Schizosaccharomyces pombe RNA polymerase II degradation factor 1 (def1)

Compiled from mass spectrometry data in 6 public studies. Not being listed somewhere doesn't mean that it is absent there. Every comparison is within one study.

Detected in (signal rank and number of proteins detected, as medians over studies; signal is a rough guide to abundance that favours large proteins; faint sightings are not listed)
• cultured cells [rank 560 of 1800 (4 studies, 350 to 950)]

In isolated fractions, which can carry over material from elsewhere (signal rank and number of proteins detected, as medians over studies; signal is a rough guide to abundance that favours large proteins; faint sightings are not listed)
• cultured cells, culture medium [rank 120 of 2800 (1 study)]

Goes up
• thiamine (4 h, slp1 repression) vs 0 h [fission yeast p41-nmt1:slp1 cells grown in EMM]: 1.5-fold (n=4)

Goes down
• phosphate-free medium for 12 h vs before starvation [Schizosaccharomyces pombe whole-cell lysates]: 1.3-fold
• phosphate-free medium for 24 h vs before starvation [Schizosaccharomyces pombe whole-cell lysates]: 2.2-fold
• phosphate starvation for 12 h vs phosphate-replete medium [culture medium of Schizosaccharomyces pombe cells grown in defined synthetic medium for 12 h]: 1.8-fold (n=3)